**Rv2559c (Uncharacterized AAA domain-containing protein Rv2559c), Mycobacterium tuberculosis [P9WQN1]**

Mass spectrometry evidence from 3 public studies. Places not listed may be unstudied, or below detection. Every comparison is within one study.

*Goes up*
* Mycobacterium tuberculosis H37Rv cultures in Sauton's medium; zinc-limited vs zinc-replete medium: quantified only in Zn limited (n=3)
* Mycobacterium tuberculosis H37Ra cells grown in 7H9 medium with OADC; corramycin (0.125x MIC, 5 d) vs DMSO: 2.9x (n=4)

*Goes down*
* cell lysate of Mycobacterium tuberculosis clinical isolate S169 cultures; acid stress pH 4.5 vs pH 6.5: 1.5x (n=3)